Proteins co-purifying with FLAG-tagged XPC from etoposide-treated human MDA-MB-231 cells

XPC is the damage sensor of global genome nucleotide excision repair, working with a RAD23 protein and centrin 2 to recognize helix-distorting lesions. FLAG-tagged XPC was expressed in MDA-MB-231 breast cancer cells that were treated with etoposide, a topoisomerase II poison causing double-strand breaks. Anti-FLAG pull-downs were compared with control pull-downs from treated cells lacking the tagged bait.

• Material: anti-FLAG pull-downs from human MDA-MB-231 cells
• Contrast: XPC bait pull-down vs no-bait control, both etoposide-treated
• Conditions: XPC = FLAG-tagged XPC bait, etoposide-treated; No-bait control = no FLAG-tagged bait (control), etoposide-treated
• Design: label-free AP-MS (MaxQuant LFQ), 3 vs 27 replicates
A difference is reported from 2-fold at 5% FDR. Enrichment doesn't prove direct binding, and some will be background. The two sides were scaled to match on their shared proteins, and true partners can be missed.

Of 904 proteins tested, 8 were enriched.

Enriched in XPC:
• RAD23B (UV excision repair protein RAD23 homolog B) [P54727]  6300×
• RAD23A (UV excision repair protein RAD23 homolog A) [P54725]  3400×
• XPC (DNA repair protein complementing XP-C cells) [Q01831]  650×
• XRCC6 (X-ray repair cross-complementing protein 6) [P12956]  75×
• XRCC5 (X-ray repair cross-complementing protein 5) [P13010]  71×
• RPS27A (Ubiquitin-ribosomal protein eS31 fusion protein) [P62979]  6.7×
• CSNK2A1/CSNK2A3 (Casein kinase II subunit alpha) [P68400]  5.9×
• CSNK2B (Casein kinase II subunit beta) [P67870]  4.5×

RAD23B and RAD23A, which stabilize XPC and help it recognize lesions, are the most enriched partners.